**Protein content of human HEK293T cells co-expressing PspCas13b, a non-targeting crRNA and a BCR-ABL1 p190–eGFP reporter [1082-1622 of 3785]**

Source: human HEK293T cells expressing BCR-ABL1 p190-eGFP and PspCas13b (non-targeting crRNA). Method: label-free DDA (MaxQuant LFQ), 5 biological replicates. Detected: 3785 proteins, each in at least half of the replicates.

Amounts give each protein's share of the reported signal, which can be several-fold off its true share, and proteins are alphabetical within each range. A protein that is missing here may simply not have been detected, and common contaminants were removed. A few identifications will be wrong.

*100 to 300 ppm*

| symbol | protein name |
| --- | --- |
| AAMP | Angio-associated migratory cell protein |
| ABCD3 | ATP-binding cassette sub-family D member 3 |
| ABCF1 | ATP-binding cassette sub-family F member 1 |
| ABHD10 | Palmitoyl-protein thioesterase ABHD10, mitochondrial |
| ACADM | Medium-chain specific acyl-CoA dehydrogenase, mitochondrial |
| ADAR | Double-stranded RNA-specific adenosine deaminase |
| ADRM1 | Proteasomal ubiquitin receptor ADRM1 |
| AK1 | Adenylate kinase isoenzyme 1 |
| AK4 | Adenylate kinase 4, mitochondrial |
| AMOT | Angiomotin |
| APEH | Acylamino-acid-releasing enzyme |
| ATP6V1B2 | V-type proton ATPase subunit B, brain isoform |
| BAIAP2 | BAR/IMD domain-containing adapter protein 2 |
| BCAT1 | Branched-chain-amino-acid aminotransferase, cytosolic |
| BLMH | Bleomycin hydrolase |
| BOP1 | Ribosome biogenesis protein BOP1 |
| BPNT1 | 3'(2'),5'-bisphosphate nucleotidase 1 |
| CAPNS1 | Calpain small subunit 1 |
| CD81 | CD81 antigen |
| CDH2 | Cadherin-2 |
| CDK2 | Cyclin-dependent kinase 2 |
| CDK4 | Cyclin-dependent kinase 4 |
| CFL2 | Cofilin-2 |
| CKAP5 | Cytoskeleton-associated protein 5 |
| CLTA | Clathrin light chain A |
| CMPK1 | UMP-CMP kinase |
| CNPY2 | Protein canopy homolog 2 |
| COPS2 | COP9 signalosome complex subunit 2 |
| COPS4 | COP9 signalosome complex subunit 4 |
| COPS8 | COP9 signalosome complex subunit 8 |
| CORO1C | Coronin-1C |
| CTNND1 | Catenin delta-1 |
| CTTN | Src substrate cortactin |
| DAP3 | Small ribosomal subunit protein mS29 |
| DDX18 | ATP-dependent RNA helicase DDX18 |
| DDX41 | Probable ATP-dependent RNA helicase DDX41 |
| DDX47 | Probable ATP-dependent RNA helicase DDX47 |
| DENR | Density-regulated protein |
| DHFR | Dihydrofolate reductase |
| DLST | Dihydrolipoyllysine-residue succinyltransferase component of 2-oxoglutarate dehydrogenase complex, mitochondrial |
| DNAJB1 | DnaJ homolog subfamily B member 1 |
| DNAJC7 | DnaJ homolog subfamily C member 7 |
| DNAJC9 | DnaJ homolog subfamily C member 9 |
| DTYMK | Thymidylate kinase |
| EIF3J | Eukaryotic translation initiation factor 3 subunit J |
| EMD | Emerin |
| ENAH | Protein enabled homolog |
| EPB41L2 | Band 4.1-like protein 2 |
| ERO1A | ERO1-like protein alpha |
| FARSA | Phenylalanine--tRNA ligase alpha subunit |
| FXR1 | RNA-binding protein FXR1 |
| FXR2 | RNA-binding protein FXR2 |
| G3BP2 | Ras GTPase-activating protein-binding protein 2 |
| GABARAPL2 | Gamma-aminobutyric acid receptor-associated protein-like 2 |
| GATAD2A | Transcriptional repressor p66-alpha |
| GCN1 | Stalled ribosome sensor GCN1 |
| GET3 | ATPase GET3 |
| GLRX5 | Glutaredoxin-related protein 5, mitochondrial |
| GLS | Glutaminase kidney isoform, mitochondrial |
| GLUL | Glutamine synthetase |
| GNAI3 | Guanine nucleotide-binding protein G(i) subunit alpha-3 |
| GNPNAT1 | Glucosamine 6-phosphate N-acetyltransferase |
| GSTK1 | Glutathione S-transferase kappa 1 |
| GSTM2 | Glutathione S-transferase Mu 2 |
| GTPBP1 | GTP-binding protein 1 |
| HK1 | Hexokinase-1 |
| HK2 | Hexokinase-2 |
| HMBS | Porphobilinogen deaminase |
| HMGA1 | High mobility group protein HMG-I/HMG-Y |
| HMGCS1 | Hydroxymethylglutaryl-CoA synthase, cytoplasmic |
| HMGN5 | High mobility group nucleosome-binding domain-containing protein 5 |
| HNRNPUL2 | Heterogeneous nuclear ribonucleoprotein U-like protein 2 |
| HTATSF1 | 17S U2 SnRNP complex component HTATSF1 |
| HYPK | Huntingtin-interacting protein K |
| IARS2 | Isoleucine--tRNA ligase, mitochondrial |
| IDE | Insulin-degrading enzyme |
| IDH3G | Isocitrate dehydrogenase [NAD] subunit gamma, mitochondrial |
| IDI1 | Isopentenyl-diphosphate Delta-isomerase 1 |
| IPO9 | Importin-9 |
| IRS4 | Insulin receptor substrate 4 |
| ISOC1 | Isochorismatase domain-containing protein 1 |
| ITPA | Inosine triphosphate pyrophosphatase |
| JPT2 | Jupiter microtubule associated homolog 2 |
| KIFBP | KIF-binding protein |
| KPNA3 | Importin subunit alpha-4 |
| KPNA4 | Importin subunit alpha-3 |
| KPNA6 | Importin subunit alpha-7 |
| LAMP2 | Lysosome-associated membrane glycoprotein 2 |
| LETM1 | Mitochondrial proton/calcium exchanger protein |
| LONP1 | Lon protease homolog, mitochondrial |
| LRRC47 | Leucine-rich repeat-containing protein 47 |
| LSM12 | Protein LSM12 |
| LSM6 | U6 snRNA-associated Sm-like protein LSm6 |
| LYPLA1 | Acyl-protein thioesterase 1 |
| MACROH2A2 | Core histone macro-H2A.2 |
| MAGED2 | Melanoma-associated antigen D2 |
| MANF | Mesencephalic astrocyte-derived neurotrophic factor |
| MAP1B | Microtubule-associated protein 1B |
| MAP1LC3B/MAP1LC3B2/MAP1LC3A | Microtubule-associated protein 1 light chain 3 beta |
| MAP2K2 | Dual specificity mitogen-activated protein kinase kinase 2 |
| MAPRE2 | Microtubule-associated protein RP/EB family member 2 |
| ME2 | NAD-dependent malic enzyme, mitochondrial |
| MED16 | Mediator of RNA polymerase II transcription subunit 16 |
| METAP2 | Methionine aminopeptidase 2 |
| MKI67 | Proliferation marker protein Ki-67 |
| MKRN2 | E3 ubiquitin-protein ligase makorin-2 |
| MOB1B/MOB1A | MOB kinase activator 1B |
| MPI | Mannose-6-phosphate isomerase |
| MRPL4 | Large ribosomal subunit protein uL4m |
| MRPS17 | Small ribosomal subunit protein uS17m |
| MRPS34 | Small ribosomal subunit protein mS34 |
| MSH2 | DNA mismatch repair protein Msh2 |
| MTA2 | Metastasis-associated protein MTA2 |
| MTX2 | Metaxin-2 |
| NCAPD2 | Condensin complex subunit 1 |
| NCAPG | Condensin complex subunit 3 |
| NDUFS2 | NADH dehydrogenase [ubiquinone] iron-sulfur protein 2, mitochondrial |
| NIFK | MKI67 FHA domain-interacting nucleolar phosphoprotein |
| NIP7 | 60S ribosome subunit biogenesis protein NIP7 homolog |
| NPC2 | NPC intracellular cholesterol transporter 2 |
| NSFL1C | NSFL1 cofactor p47 |
| NSUN2 | RNA cytosine C(5)-methyltransferase NSUN2 |
| NTPCR | Cancer-related nucleoside-triphosphatase |
| NUP62 | Nuclear pore glycoprotein p62 |
| PAK2 | Serine/threonine-protein kinase PAK 2 |
| PDCD10 | Programmed cell death protein 10 |
| PDCD6IP | Programmed cell death 6-interacting protein |
| PDLIM5 | PDZ and LIM domain protein 5 |
| PES1 | Pescadillo homolog |
| PFDN4 | Prefoldin subunit 4 |
| PFDN5 | Prefoldin subunit 5 |
| PFKL | ATP-dependent 6-phosphofructokinase, liver type |
| PGRMC2 | Membrane-associated progesterone receptor component 2 |
| PHF5A | PHD finger-like domain-containing protein 5A |
| PHIP | PH-interacting protein |
| PITRM1 | Presequence protease, mitochondrial |
| PLRG1 | Pleiotropic regulator 1 |
| POLR1C | DNA-directed RNA polymerases I and III subunit RPAC1 |
| POLR2H | DNA-directed RNA polymerases I, II, and III subunit RPABC3 |
| PPA2 | Inorganic pyrophosphatase 2, mitochondrial |
| PPAT | Amidophosphoribosyltransferase |
| PPIH | Peptidyl-prolyl cis-trans isomerase H |
| PPIL1 | Peptidyl-prolyl cis-trans isomerase-like 1 |
| PPME1 | Protein phosphatase methylesterase 1 |
| PPP1R8 | Nuclear inhibitor of protein phosphatase 1 |
| PPP6C | Serine/threonine-protein phosphatase 6 catalytic subunit |
| PRPF31 | U4/U6 small nuclear ribonucleoprotein Prp31 |
| PSMD8 | 26S proteasome non-ATPase regulatory subunit 8 |
| PSPC1 | Paraspeckle component 1 |
| PYCR1 | Pyrroline-5-carboxylate reductase 1, mitochondrial |
| RAB10 | Ras-related protein Rab-10 |
| RAB1A | Ras-related protein Rab-1A |
| RBM25 | RNA-binding protein 25 |
| RBM26 | RNA-binding protein 26 |
| RCN2 | Reticulocalbin-2 |
| RDX | Radixin |
| RNASEH2A | Ribonuclease H2 subunit A |
| RPF2 | Ribosome production factor 2 homolog |
| RPS6KA3 | Ribosomal protein S6 kinase alpha-3 |
| RRP12 | RRP12-like protein |
| RRS1 | Ribosome biogenesis regulatory protein homolog |
| S100A13 | Protein S100-A13 |
| SAP18 | Histone deacetylase complex subunit SAP18 |
| SCAMP3 | Secretory carrier-associated membrane protein 3 |
| SEC13 | Protein SEC13 homolog |
| SEC22B | Vesicle-trafficking protein SEC22b |
| SEC23A | Protein transport protein Sec23A |
| SEC31A | Protein transport protein Sec31A |
| SEC61A1/SEC61A2 | Protein transport protein Sec61 subunit alpha isoform 1 |
| SEPTIN11 | Septin-11 |
| SERPINB6 | Serpin B6 |
| SF3B5 | Splicing factor 3B subunit 5 |
| SLC7A5 | Large neutral amino acids transporter small subunit 1 |
| SMARCA5 | SWI/SNF-related matrix-associated actin-dependent regulator of chromatin subfamily A member 5 |
| SMNDC1 | Survival of motor neuron-related-splicing factor 30 |
| SNX2 | Sorting nexin-2 |
| SPCS2 | Signal peptidase complex subunit 2 |
| SPCS3 | Signal peptidase complex subunit 3 |
| SPTBN1 | Spectrin beta chain, non-erythrocytic 1 |
| SRP68 | Signal recognition particle subunit SRP68 |
| SRPK1 | SRSF protein kinase 1 |
| SRSF11 | Serine/arginine-rich splicing factor 11 |
| STRBP | Spermatid perinuclear RNA-binding protein |
| STT3A | Dolichyl-diphosphooligosaccharide--protein glycosyltransferase subunit STT3A |
| SYMPK | Symplekin |
| SYNE2 | Nesprin-2 |
| TAF15 | TATA-binding protein-associated factor 2N |
| TBCB | Tubulin-folding cofactor B |
| TBL3 | Transducin beta-like protein 3 |
| TCERG1 | Transcription elongation regulator 1 |
| THRAP3 | Thyroid hormone receptor-associated protein 3 |
| TMA16 | Translation machinery-associated protein 16 |
| TMED5 | Transmembrane emp24 domain-containing protein 5 |
| TMEM43 | Transmembrane protein 43 |
| TOMM34 | Mitochondrial import receptor subunit TOM34 |
| TOMM70 | Mitochondrial import receptor subunit TOM70 |
| TOP2A | DNA topoisomerase 2-alpha |
| TPD52L2 | Tumor protein D54 |
| TPM4 | Tropomyosin alpha-4 chain |
| TPR | Nucleoprotein TPR |
| TRIR | Telomerase RNA component interacting RNase |
| TRMT10C | tRNA methyltransferase 10 homolog C |
| TUBB4A | Tubulin beta-4A chain |
| TWF2 | Twinfilin-2 |
| TYMS | Thymidylate synthase |
| U2SURP | U2 snRNP-associated SURP motif-containing protein |
| UBTF | Nucleolar transcription factor 1 |
| UBXN1 | UBX domain-containing protein 1 |
| UCHL3 | Ubiquitin carboxyl-terminal hydrolase isozyme L3 |
| USP14 | Ubiquitin carboxyl-terminal hydrolase 14 |
| USP5 | Ubiquitin carboxyl-terminal hydrolase 5 |
| USP7 | Ubiquitin carboxyl-terminal hydrolase 7 |
| VPS29 | Vacuolar protein sorting-associated protein 29 |
| VPS35 | Vacuolar protein sorting-associated protein 35 |
| XRN2 | 5'-3' exoribonuclease 2 |
| YTHDF2 | YTH domain-containing family protein 2 |
| ZNF326 | DBIRD complex subunit ZNF326 |
| ZNRD2 | Protein ZNRD2 |

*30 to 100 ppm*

| gene | name |
| --- | --- |
| AAAS | Aladin |
| ACBD3 | Golgi resident protein GCP60 |
| ACSL3 | Fatty acid CoA ligase Acsl3 |
| ACTR1B | Beta-centractin |
| ADI1 | Acireductone dioxygenase |
| ADISSP | Adipose-secreted signaling protein |
| AGL | Glycogen debranching enzyme |
| AGPS | Alkyldihydroxyacetonephosphate synthase, peroxisomal |
| AHCYL1 | S-adenosylhomocysteine hydrolase-like protein 1 |
| AHNAK | Neuroblast differentiation-associated protein AHNAK |
| AIP | AH receptor-interacting protein |
| ALDH2 | Aldehyde dehydrogenase, mitochondrial |
| ANXA11 | Annexin A11 |
| ANXA7 | Annexin A7 |
| AP2B1 | AP-2 complex subunit beta |
| AP3D1 | AP-3 complex subunit delta-1 |
| AP3M1 | AP-3 complex subunit mu-1 |
| ARF5 | ADP-ribosylation factor 5 |
| ARHGAP1 | Rho GTPase-activating protein 1 |
| ARL1 | ADP-ribosylation factor-like protein 1 |
| ARL3 | ADP-ribosylation factor-like protein 3 |
| ARPC1B | Actin related protein 2/3 complex subunit 1B |
| ATG3 | Ubiquitin-like-conjugating enzyme ATG3 |
| ATP5F1EP2/ATP5F1E | ATP synthase subunit epsilon-like protein, mitochondrial |
| ATP6V1E1 | V-type proton ATPase subunit E 1 |
| BAG2 | BAG family molecular chaperone regulator 2 |
| BAG6 | Large proline-rich protein BAG6 |
| BAIAP2L1 | BAR/IMD domain-containing adapter protein 2-like 1 |
| BAZ1B | Tyrosine-protein kinase BAZ1B |
| BCAS2 | Pre-mRNA-splicing factor SPF27 |
| BID | BH3-interacting domain death agonist |
| BLVRA | Biliverdin reductase A |
| BYSL | Bystin |
| BZW2 | eIF5-mimic protein 1 |
| CA8 | Carbonic anhydrase-related protein |
| CAB39 | Calcium-binding protein 39 |
| CAPN1 | Calpain-1 catalytic subunit |
| CAPN2 | Calpain-2 catalytic subunit |
| CARM1 | Histone-arginine methyltransferase CARM1 |
| CBX1 | Chromobox protein homolog 1 |
| CCAR2 | Cell cycle and apoptosis regulator protein 2 |
| CCDC47 | PAT complex subunit CCDC47 |
| CCNT1 | Cyclin-T1 |
| CENPV | Centromere protein V |
| CERS2 | Ceramide synthase 2 |
| CFDP1 | Craniofacial development protein 1 |
| CHERP | Calcium homeostasis endoplasmic reticulum protein |
| CHLSN | Protein cholesin |
| CHMP4B | Charged multivesicular body protein 4b |
| CIAPIN1 | Anamorsin |
| CISD1 | CDGSH iron-sulfur domain-containing protein 1 |
| CLPP | ATP-dependent Clp protease proteolytic subunit, mitochondrial |
| CLTB | Clathrin light chain B |
| CMSS1 | Protein CMSS1 |
| CNDP2 | Cytosolic non-specific dipeptidase |
| CNOT1 | CCR4-NOT transcription complex subunit 1 |
| COA6 | Cytochrome c oxidase assembly factor 6 homolog |
| COPS5 | COP9 signalosome complex subunit 5 |
| COPZ1 | Coatomer subunit zeta-1 |
| CORO1B | Coronin-1B |
| CPNE1 | Copine-1 |
| CPOX | Oxygen-dependent coproporphyrinogen-III oxidase, mitochondrial |
| CPSF3 | Cleavage and polyadenylation specificity factor subunit 3 |
| CSNK2A2 | Casein kinase II subunit alpha' |
| CSTF1 | Cleavage stimulation factor subunit 1 |
| CSTF2 | Cleavage stimulation factor subunit 2 |
| CTBP1 | C-terminal-binding protein 1 |
| CTNNB1 | Catenin beta-1 |
| CUL1 | Cullin-1 |
| CUL4B | Cullin-4B |
| CWF19L2 | CWF19-like protein 2 |
| CYP51A1 | Lanosterol 14-alpha demethylase |
| DAD1 | Dolichyl-diphosphooligosaccharide--protein glycosyltransferase subunit DAD1 |
| DCTN1 | Dynactin subunit 1 |
| DCUN1D5 | DCN1-like protein 5 |
| DDX23 | Probable ATP-dependent RNA helicase DDX23 |
| DDX42 | ATP-dependent RNA helicase DDX42 |
| DDX51 | ATP-dependent RNA helicase DDX51 |
| DHCR24 | Delta(24)-sterol reductase |
| DHCR7 | 7-dehydrocholesterol reductase |
| DHX30 | ATP-dependent RNA helicase DHX30 |
| DNM2 | Dynamin-2 |
| DPM1 | Dolichol-phosphate mannosyltransferase subunit 1 |
| EBP | 3-beta-hydroxysteroid-Delta(8),Delta(7)-isomerase |
| ECH1 | Delta(3,5)-Delta(2,4)-dienoyl-CoA isomerase, mitochondrial |
| EFHD2 | EF-hand domain-containing protein D2 |
| EHD1 | EH domain-containing protein 1 |
| EIF2A | Eukaryotic translation initiation factor 2A |
| EIF2B2 | Translation initiation factor eIF2B subunit beta |
| EIF4A2 | Eukaryotic initiation factor 4A-II |
| ENOPH1 | Enolase-phosphatase E1 |
| ERLIN2 | Erlin-2 |
| ESYT1 | Extended synaptotagmin-1 |
| EXOC2 | Exocyst complex component 2 |
| EXOSC2 | Exosome complex component RRP4 |
| EXOSC5 | Exosome complex component RRP46 |
| EXOSC7 | Exosome complex component RRP42 |
| FAM98A | Protein FAM98A |
| FAM98B | Protein FAM98B |
| FIS1 | Mitochondrial fission 1 protein |
| FKBP2 | Peptidyl-prolyl cis-trans isomerase FKBP2 |
| FKBP5 | Peptidyl-prolyl cis-trans isomerase FKBP5 |
| FLNC | Filamin-C |
| GCLM | Glutamate--cysteine ligase regulatory subunit |
| GFPT1 | Glutamine--fructose-6-phosphate aminotransferase [isomerizing] 1 |
| GINS4 | DNA replication complex GINS protein SLD5 |
| GLA | Alpha-galactosidase A |
| GMFB | Glia maturation factor beta |
| GNB2 | Guanine nucleotide-binding protein G(I)/G(S)/G(T) subunit beta-2 |
| GNPDA1 | Glucosamine-6-phosphate deaminase 1 |
| GORASP2 | Golgi reassembly-stacking protein 2 |
| GPD1L | Glycerol-3-phosphate dehydrogenase 1-like protein |
| GSTCD | Glutathione S-transferase C-terminal domain-containing protein |
| GYG1 | Glycogenin-1 |
| HCCS | Holocytochrome c-type synthase |
| HCFC1 | Host cell factor 1 |
| HINT2 | Adenosine 5'-monophosphoramidase HINT2 |
| HM13 | Signal peptide peptidase |
| HMOX2 | Heme oxygenase 2 |
| HP1BP3 | Heterochromatin protein 1-binding protein 3 |
| HSPBP1 | Hsp70-binding protein 1 |
| HUWE1 | E3 ubiquitin-protein ligase HUWE1 |
| IDH1 | Isocitrate dehydrogenase [NADP] cytoplasmic |
| IDH3B | Isocitrate dehydrogenase [NAD] subunit beta, mitochondrial |
| IFT27 | Intraflagellar transport protein 27 homolog |
| IK | Protein Red |
| IMPDH1 | Inosine-5'-monophosphate dehydrogenase 1 |
| KDELR1 | ER lumen protein-retaining receptor 1 |
| KIF23 | Kinesin-like protein KIF23 |
| KIF5B | Kinesin-1 heavy chain |
| KTN1 | Kinectin |
| LAMTOR3 | Ragulator complex protein LAMTOR3 |
| LAMTOR5 | Ragulator complex protein LAMTOR5 |
| LARP4B | La-related protein 4B |
| LGMN | Legumain |
| LMNA | Prelamin-A/C |
| LSM7 | U6 snRNA-associated Sm-like protein LSm7 |
| LYPLA2 | Acyl-protein thioesterase 2 |
| M0QYT0 | RRM domain-containing protein |
| M6PR | Cation-dependent mannose-6-phosphate receptor |
| MAZ | Myc-associated zinc finger protein |
| MBD3 | Methyl-CpG-binding domain protein 3 |
| MCMBP | Mini-chromosome maintenance complex-binding protein |
| METAP1 | Methionine aminopeptidase 1 |
| MGST3 | Glutathione S-transferase 3, mitochondrial |
| MIX23 | Protein MIX23 |
| MMS19 | MMS19 nucleotide excision repair protein homolog |
| MORF4L1 | Mortality factor 4-like protein 1 |
| MPDU1 | Mannose-P-dolichol utilization defect 1 protein |
| MPHOSPH10 | U3 small nucleolar ribonucleoprotein protein MPP10 |
| MRPL17 | Large ribosomal subunit protein bL17m |
| MRPL49 | Large ribosomal subunit protein mL49 |
| MRPS16 | Small ribosomal subunit protein bS16m |
| MRPS18B | Small ribosomal subunit protein mS40 |
| MRPS23 | Small ribosomal subunit protein mS23 |
| MRPS27 | Small ribosomal subunit protein mS27 |
| MRPS35 | Small ribosomal subunit protein mS35 |
| MTA1 | Metastasis-associated protein MTA1 |
| MYCBP | c-Myc-binding protein |
| MYG1 | MYG1 exonuclease |
| NAPA | Alpha-soluble NSF attachment protein |
| NAT10 | RNA cytidine acetyltransferase |
| NCBP1 | Nuclear cap-binding protein subunit 1 |
| NCLN | BOS complex subunit NCLN |
| NDUFA13 | NADH dehydrogenase [ubiquinone] 1 alpha subcomplex subunit 13 |
| NDUFA6 | NADH dehydrogenase [ubiquinone] 1 alpha subcomplex subunit 6 |
| NDUFA9 | NADH dehydrogenase [ubiquinone] 1 alpha subcomplex subunit 9, mitochondrial |
| NDUFAF4 | NADH dehydrogenase [ubiquinone] 1 alpha subcomplex assembly factor 4 |
| NDUFB11 | NADH dehydrogenase [ubiquinone] 1 beta subcomplex subunit 11, mitochondrial |
| NDUFS7 | NADH dehydrogenase [ubiquinone] iron-sulfur protein 7, mitochondrial |
| NDUFV2 | NADH dehydrogenase [ubiquinone] flavoprotein 2, mitochondrial |
| NENF | Neudesin |
| NF2 | Merlin |
| NOB1 | RNA-binding protein NOB1 |
| NOC2L | Nucleolar complex protein 2 homolog |
| NOC3L | Nucleolar complex protein 3 homolog |
| NOC4L | Nucleolar complex protein 4 homolog |
| NOL10 | Nucleolar protein 10 |
| NOP14 | Nucleolar protein 14 |
| NSF | Vesicle-fusing ATPase |
| NT5DC1 | 5'-nucleotidase domain-containing protein 1 |
| NUDT15 | Nucleotide triphosphate diphosphatase NUDT15 |
| NUP133 | Nuclear pore complex protein Nup133 |
| NUP155 | Nuclear pore complex protein Nup155 |
| NUP210 | Nuclear pore membrane glycoprotein 210 |
| NUP43 | Nucleoporin Nup43 |
| OSBP | Oxysterol-binding protein 1 |
| OSBPL9 | Oxysterol-binding protein-related protein 9 |
| P3H1 | Prolyl 3-hydroxylase 1 |
| PACSIN2 | Protein kinase C and casein kinase substrate in neurons protein 2 |
| PAFAH1B1 | Platelet-activating factor acetylhydrolase IB subunit beta |
| PAFAH1B3 | Platelet-activating factor acetylhydrolase IB subunit alpha1 |
| PAIP1 | Polyadenylate-binding protein-interacting protein 1 |
| PAPSS1 | Bifunctional 3'-phosphoadenosine 5'-phosphosulfate synthase 1 |
| PBK | Lymphokine-activated killer T-cell-originated protein kinase |
| PCBD1 | Pterin-4-alpha-carbinolamine dehydratase |
| PCNP | PEST proteolytic signal-containing nuclear protein |
| PDE12 | 2',5'-phosphodiesterase 12 |
| PDLIM7 | PDZ and LIM domain protein 7 |
| PELO | Protein pelota homolog |
| PFDN1 | Prefoldin subunit 1 |
| PFKM | ATP-dependent 6-phosphofructokinase, muscle type |
| PFKP | ATP-dependent 6-phosphofructokinase, platelet type |
| PGAM5 | Serine/threonine-protein phosphatase PGAM5, mitochondrial |
| PGP | Glycerol-3-phosphate phosphatase |
| PHPT1 | 14 kDa phosphohistidine phosphatase |
| PISD | Phosphatidylserine decarboxylase proenzyme, mitochondrial |
| PITPNA | Phosphatidylinositol transfer protein alpha isoform |
| PLIN3 | Perilipin-3 |
| PMPCB | Mitochondrial-processing peptidase subunit beta |
| PNO1 | RNA-binding protein PNO1 |
| POFUT1 | GDP-fucose protein O-fucosyltransferase 1 |
| POLD2 | DNA polymerase delta subunit 2 |
| POLDIP2 | Polymerase delta-interacting protein 2 |
| POLE3 | DNA polymerase epsilon subunit 3 |
| POLR3B | DNA-directed RNA polymerase III subunit RPC2 |
| POR | NADPH--cytochrome P450 reductase |
| PPIL2 | RING-type E3 ubiquitin-protein ligase PPIL2 |
| PPP1R7 | Protein phosphatase 1 regulatory subunit 7 |
| PPP4C | Serine/threonine-protein phosphatase 4 catalytic subunit |
| PRKACA | cAMP-dependent protein kinase catalytic subunit alpha |
| PRPF4 | U4/U6 small nuclear ribonucleoprotein Prp4 |
| PRPF40A | Pre-mRNA-processing factor 40 homolog A |
| PRPF6 | Pre-mRNA-processing factor 6 |
| PRPS2 | Ribose-phosphate pyrophosphokinase 2 |
| PRPSAP2 | Phosphoribosyl pyrophosphate synthase-associated protein 2 |
| PRRC2C | Protein PRRC2C |
| PSME2 | Proteasome activator complex subunit 2 |
| PSMF1 | Proteasome inhibitor PI31 subunit |
| PTPA | Serine/threonine-protein phosphatase 2A activator |
| PTPN11 | Tyrosine-protein phosphatase non-receptor type 11 |
| PWP2 | Periodic tryptophan protein 2 homolog |
| PYGB | Glycogen phosphorylase, brain form |
| RAB21 | Ras-related protein Rab-21 |
| RALA | Ras-related protein Ral-A |
| RANBP2 | E3 SUMO-protein ligase RanBP2 |
| RAVER1 | Ribonucleoprotein PTB-binding 1 |
| RBM42 | RNA-binding protein 42 |
| REEP5 | Receptor expression-enhancing protein 5 |
| RELA | Transcription factor p65 |
| RFC3 | Replication factor C subunit 3 |
| RFC5 | Replication factor C subunit 5 |
| RHEB | GTP-binding protein Rheb |
| RLIG1 | RNA ligase 1 |
| RMDN1 | Regulator of microtubule dynamics protein 1 |
| RNF2 | E3 ubiquitin-protein ligase RING2 |
| RNF20 | E3 ubiquitin-protein ligase BRE1A |
| RPL7L1 | Ribosomal protein uL30-like |
| RRM2 | Ribonucleoside-diphosphate reductase subunit M2 |
| RRP9 | U3 small nucleolar RNA-interacting protein 2 |
| S100A10 | Protein S100-A10 |
| SAMM50 | Sorting and assembly machinery component 50 homolog |
| SCFD1 | Sec1 family domain-containing protein 1 |
| SDF2L1 | Stromal cell-derived factor 2-like protein 1 |
| SEC11A | Signal peptidase complex catalytic subunit SEC11A |
| SEC63 | Translocation protein SEC63 homolog |
| SEH1L | Nucleoporin SEH1 |
| SH3BGRL | Adapter SH3BGRL |
| SH3BGRL3 | SH3 domain-binding glutamic acid-rich-like protein 3 |
| SH3GLB1 | Endophilin-B1 |
| SIGMAR1 | Sigma non-opioid intracellular receptor 1 |
| SKA3 | Spindle and kinetochore-associated protein 3 |
| SKIC8 | Superkiller complex protein 8 |
| SMC3 | Structural maintenance of chromosomes protein 3 |
| SMC4 | Structural maintenance of chromosomes protein 4 |
| SMS | Spermine synthase |
| SNW1 | SNW domain-containing protein 1 |
| SNX3 | Sorting nexin-3 |
| SNX5 | Sorting nexin-5 |
| SORD | Sorbitol dehydrogenase |
| SPCS1 | Signal peptidase complex subunit 1 |
| SPTLC1 | Serine palmitoyltransferase 1 |
| SRP54 | Signal recognition particle subunit SRP54 |
| STAU1 | Double-stranded RNA-binding protein Staufen homolog 1 |
| STK26 | Serine/threonine-protein kinase 26 |
| STX12 | Syntaxin-12 |
| SUCLA2 | Succinate--CoA ligase [ADP-forming] subunit beta, mitochondrial |
| SUPT5H | Transcription elongation factor SPT5 |
| SUPT6H | Transcription elongation factor SPT6 |
| SUPV3L1 | ATP-dependent RNA helicase SUPV3L1, mitochondrial |
| TACO1 | Translational activator of cytochrome c oxidase 1 |
| TBCE | Tubulin-specific chaperone E |
| TCEA1 | Transcription elongation factor A protein 1 |
| TCOF1 | Treacle protein |
| TFAM | Transcription factor A, mitochondrial |
| THOC2 | THO complex subunit 2 |
| THUMPD1 | THUMP domain-containing protein 1 |
| TIMM23/TIMM23B | Mitochondrial import inner membrane translocase subunit Tim23 |
| TK1 | Thymidine kinase, cytosolic |
| TMCO1 | Calcium load-activated calcium channel |
| TMED7 | Transmembrane emp24 domain-containing protein 7 |
| TMED9 | Transmembrane emp24 domain-containing protein 9 |
| TMOD3 | Tropomodulin-3 |
| TNPO3 | Transportin-3 |
| TP53 | Cellular tumor antigen p53 |
| TPD52 | Tumor protein D52 |
| TSR1 | Pre-rRNA-processing protein TSR1 homolog |
| TST | Thiosulfate sulfurtransferase |
| TUBG1/TUBG2 | Tubulin gamma-1 chain |
| TXLNA | Alpha-taxilin |
| TXNRD1 | Thioredoxin reductase 1, cytoplasmic |
| UBA3 | NEDD8-activating enzyme E1 catalytic subunit |
| UBA5 | Ubiquitin-like modifier-activating enzyme 5 |
| UBA6 | Ubiquitin-like modifier-activating enzyme 6 |
| UBE2C | Ubiquitin-conjugating enzyme E2 C |
| UBE2S | Ubiquitin-conjugating enzyme E2 S |
| UBE2T | Ubiquitin-conjugating enzyme E2 T |
| UBE2V2 | Ubiquitin-conjugating enzyme E2 variant 2 |
| UFC1 | Ubiquitin-fold modifier-conjugating enzyme 1 |
| UFM1 | Ubiquitin-fold modifier 1 |
| USO1 | General vesicular transport factor p115 |
| USP10 | Ubiquitin carboxyl-terminal hydrolase 10 |
| USP39 | Ubiquitin carboxyl-terminal hydrolase 39 |
| UTP15 | U3 small nucleolar RNA-associated protein 15 homolog |
| VPS4B | Vacuolar protein sorting-associated protein 4B |
| VTA1 | Vacuolar protein sorting-associated protein VTA1 homolog |
| WDHD1 | WD repeat and HMG-box DNA-binding protein 1 |
| WDR18 | WD repeat-containing protein 18 |
| XPOT | Exportin-T |
| ZC3HAV1 | Zinc finger CCCH-type antiviral protein 1 |
| ZC3HAV1L | Zinc finger CCCH-type antiviral protein 1-like |
| ZGPAT | Zinc finger CCCH-type with G patch domain-containing protein |
| ZMPSTE24 | CAAX prenyl protease 1 homolog |